**Equus caballus TMEM33, Transmembrane protein 33**

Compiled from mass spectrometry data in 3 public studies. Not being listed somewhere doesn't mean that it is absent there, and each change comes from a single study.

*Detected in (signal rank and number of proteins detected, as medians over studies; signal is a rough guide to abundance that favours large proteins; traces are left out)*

deep digital flexor tendon	rank 1400 of 3900 (1 study)
superficial digital flexor tendon	rank 2000 of 4600 (1 study)
common digital extensor tendon	rank 2000 of 3800 (1 study)
articular cartilage	rank 1900 of 3000 (1 study)
myofibroblasts	rank 2100 of 3200 (1 study)